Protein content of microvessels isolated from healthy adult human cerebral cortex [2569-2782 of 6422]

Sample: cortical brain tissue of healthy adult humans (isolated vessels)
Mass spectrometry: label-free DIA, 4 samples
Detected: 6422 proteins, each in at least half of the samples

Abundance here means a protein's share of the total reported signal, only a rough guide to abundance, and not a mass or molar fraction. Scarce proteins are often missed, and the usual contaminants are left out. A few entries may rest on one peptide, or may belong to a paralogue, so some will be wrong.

2569. FLT1; 31 ppm, found in 3 of 4
2570. SLC30A3; 31 ppm
2571. RBM12; 31 ppm, found in 3 of 4
2572. AZU1; 31 ppm, found in 3 of 4
2573. HINT3; 31 ppm
2574. ACTR10; 31 ppm
2575. SH3KBP1; 31 ppm
2576. ITGA2B; 31 ppm
2577. HMGN1; 31 ppm, found in 3 of 4
2578. GPR107; 31 ppm, found in 3 of 4
2579. PDK1; 31 ppm, found in 3 of 4
2580. CSDE1; 31 ppm, found in 3 of 4
2581. PRKCA; 31 ppm, found in 3 of 4
2582. CACNA2D2; 31 ppm
2583. SERPINB1; 31 ppm
2584. TMEM179B; 31 ppm, found in 3 of 4
2585. B3GAT3; 31 ppm
2586. HLA-F; 31 ppm, found in 3 of 4
2587. EFR3A; 31 ppm
2588. SELENOF; 31 ppm
2589. PTBP2; 31 ppm
2590. OLFML1; 31 ppm, found in 3 of 4
2591. DGKE; 31 ppm
2592. SH3BGRL; 31 ppm
2593. POF1B; 31 ppm
2594. EML2; 31 ppm
2595. RPS24; 31 ppm, found in 3 of 4
2596. ATP2C1; 31 ppm
2597. TMEM41B; 31 ppm
2598. APOL3; 31 ppm
2599. RPH3A; 31 ppm
2600. PIEZO1; 31 ppm, found in 3 of 4
2601. LSM4; 31 ppm
2602. CDH6; 31 ppm, found in 3 of 4
2603. CYP27A1; 31 ppm, found in 3 of 4
2604. MAT2A; 31 ppm
2605. SLC25A21; 31 ppm, found in 3 of 4
2606. EIF3G; 31 ppm
2607. SPNS1; 31 ppm, found in 3 of 4
2608. SRGAP2; 31 ppm
2609. PSMB3; 31 ppm
2610. NOMO2; 31 ppm
2611. PRTN3; 31 ppm, found in 3 of 4
2612. SLC30A10; 31 ppm
2613. PPOX; 30 ppm, found in 3 of 4
2614. HTATSF1; 30 ppm, found in 3 of 4
2615. APEX1; 30 ppm
2616. ACOX3; 30 ppm
2617. STX16; 30 ppm, found in 3 of 4
2618. SNX9; 30 ppm
2619. PGLS; 30 ppm
2620. PNN; 30 ppm
2621. GRB2; 30 ppm
2622. BDH1; 30 ppm
2623. PGM2; 30 ppm
2624. RNF170; 30 ppm
2625. NIBAN1; 30 ppm
2626. TACO1; 30 ppm
2627. ATIC; 30 ppm
2628. SERPING1; 30 ppm
2629. MRM3; 30 ppm, found in 3 of 4
2630. TNPO2; 30 ppm, found in 3 of 4
2631. UBE2L3; 30 ppm, found in 3 of 4
2632. TREX1; 30 ppm
2633. PRPF38A; 30 ppm
2634. PPM1L; 30 ppm, found in 3 of 4
2635. DGUOK; 30 ppm
2636. PIGG; 30 ppm, found in 3 of 4
2637. FBXL20; 30 ppm
2638. RECQL; 30 ppm
2639. PSMD9; 30 ppm
2640. HTT; 30 ppm
2641. VWA1; 30 ppm
2642. BZW1; 30 ppm, found in 3 of 4
2643. RNF185; 30 ppm, found in 3 of 4
2644. AIP; 30 ppm
2645. NAGK; 30 ppm
2646. MRPS16; 30 ppm, found in 3 of 4
2647. SYNE1; 30 ppm
2648. TAOK3; 30 ppm, found in 3 of 4
2649. SPAG9; 30 ppm, found in 3 of 4
2650. WDR43; 30 ppm
2651. STAG1; 30 ppm
2652. RAB2B; 30 ppm
2653. MRTO4; 30 ppm
2654. SNX18; 30 ppm, found in 3 of 4
2655. ERAP2; 30 ppm, found in 2 of 4
2656. OXA1L; 30 ppm
2657. HARS2; 30 ppm
2658. EXOSC3; 30 ppm
2659. IARS1; 30 ppm
2660. FAM20B; 30 ppm
2661. IRAG1; 30 ppm, found in 3 of 4
2662. PTPRT; 29 ppm, found in 3 of 4
2663. PDAP1; 29 ppm, found in 3 of 4
2664. A1BG; 29 ppm, found in 3 of 4
2665. MVD; 29 ppm, found in 3 of 4
2666. VTA1; 29 ppm
2667. CNTN5; 29 ppm
2668. PHYHIP; 29 ppm, found in 3 of 4
2669. OSBPL8; 29 ppm, found in 3 of 4
2670. RAP1GDS1; 29 ppm
2671. PLBD2; 29 ppm, found in 3 of 4
2672. EDIL3; 29 ppm
2673. MAP2K2; 29 ppm, found in 3 of 4
2674. COPG2; 29 ppm
2675. MBOAT2; 29 ppm
2676. ALDH18A1; 29 ppm
2677. CAMP; 29 ppm
2678. COPS6; 29 ppm
2679. RNPEP; 29 ppm, found in 3 of 4
2680. PSME2; 29 ppm
2681. RAB27A; 29 ppm, found in 3 of 4
2682. CERS1; 29 ppm
2683. PRKG1; 29 ppm, found in 3 of 4
2684. CPNE8; 29 ppm, found in 3 of 4
2685. KDM1A; 29 ppm, found in 3 of 4
2686. VAMP5; 29 ppm
2687. LTA4H; 29 ppm
2688. COL4A1; 29 ppm, found in 3 of 4
2689. HGS; 29 ppm, found in 3 of 4
2690. ARL3; 29 ppm
2691. RAB12; 29 ppm, found in 3 of 4
2692. TIMMDC1; 29 ppm
2693. CEBPZ; 29 ppm
2694. YIPF5; 29 ppm
2695. MRPL21; 28 ppm, found in 3 of 4
2696. WBP11; 28 ppm
2697. TRIOBP; 28 ppm, found in 3 of 4
2698. COL1A2; 28 ppm, found in 3 of 4
2699. COL1A1; 28 ppm, found in 3 of 4
2700. NOP2; 28 ppm
2701. NENF; 28 ppm
2702. IMPDH2; 28 ppm, found in 3 of 4
2703. EPHX4; 28 ppm
2704. BAIAP2; 28 ppm
2705. STAM; 28 ppm, found in 3 of 4
2706. MRPL22; 28 ppm, found in 3 of 4
2707. LAS1L; 28 ppm
2708. CUL4B; 28 ppm
2709. PLPBP; 28 ppm, found in 3 of 4
2710. TMEM192; 28 ppm
2711. PDE12; 28 ppm, found in 3 of 4
2712. UFD1; 28 ppm
2713. COMTD1; 28 ppm
2714. FAM8A1; 28 ppm
2715. YES1; 28 ppm, found in 3 of 4
2716. ITM2A; 28 ppm
2717. NDRG3; 28 ppm
2718. MRPS27; 28 ppm
2719. PIP4K2C; 28 ppm
2720. PUM1; 28 ppm
2721. DPP10; 28 ppm, found in 3 of 4
2722. SORL1; 28 ppm
2723. ARSD; 28 ppm, found in 3 of 4
2724. QPCTL; 28 ppm
2725. TMBIM6; 28 ppm
2726. LARP1; 28 ppm
2727. PRMT5; 28 ppm
2728. NTRK2; 28 ppm
2729. METAP2; 28 ppm, found in 3 of 4
2730. UQCRH; 28 ppm
2731. FBLN1; 28 ppm, found in 3 of 4
2732. GIPC1; 28 ppm, found in 3 of 4
2733. GRPEL1; 28 ppm, found in 3 of 4
2734. TSG101; 28 ppm
2735. CADM4; 28 ppm, found in 3 of 4
2736. BTF3L4; 28 ppm
2737. TNS3; 28 ppm
2738. MSMO1; 28 ppm
2739. NELFA; 28 ppm, found in 3 of 4
2740. RALGAPA1; 28 ppm
2741. HSPA4L; 28 ppm
2742. SAFB2; 28 ppm
2743. TBCK; 28 ppm, found in 3 of 4
2744. KIAA2013; 28 ppm, found in 3 of 4
2745. ARHGEF2; 28 ppm, found in 3 of 4
2746. BDH2; 28 ppm
2747. PTPRC; 28 ppm, found in 3 of 4
2748. MOXD1; 27 ppm, found in 3 of 4
2749. JAGN1; 27 ppm
2750. APEH; 27 ppm
2751. GPR89A/GPR89B; 27 ppm
2752. GAPVD1; 27 ppm, found in 3 of 4
2753. GFER; 27 ppm, found in 3 of 4
2754. MAT2B; 27 ppm, found in 3 of 4
2755. CRACD; 27 ppm
2756. RAB4A; 27 ppm, found in 3 of 4
2757. IQSEC1; 27 ppm
2758. CSNK1D; 27 ppm
2759. ADGRE5; 27 ppm, found in 3 of 4
2760. ME1; 27 ppm
2761. SLC8A2; 27 ppm, found in 3 of 4
2762. NCBP2; 27 ppm
2763. S100A4; 27 ppm, found in 3 of 4
2764. TBXA2R; 27 ppm, found in 3 of 4
2765. LY75; 27 ppm
2766. ABCD3; 27 ppm
2767. CMTM4; 27 ppm, found in 3 of 4
2768. DDT; 27 ppm
2769. BUD31; 27 ppm
2770. ARGLU1; 27 ppm, found in 3 of 4
2771. SGTB; 27 ppm
2772. GYPC; 27 ppm, found in 3 of 4
2773. AIMP2; 27 ppm, found in 3 of 4
2774. PAFAH1B3; 27 ppm, found in 3 of 4
2775. GIMAP5; 27 ppm, found in 3 of 4
2776. RAB27B; 27 ppm, found in 3 of 4
2777. H2AC21; 27 ppm
2778. PHF24; 27 ppm, found in 3 of 4
2779. BTD; 27 ppm
2780. CKAP5; 27 ppm
2781. EMCN; 27 ppm
2782. ELOB; 27 ppm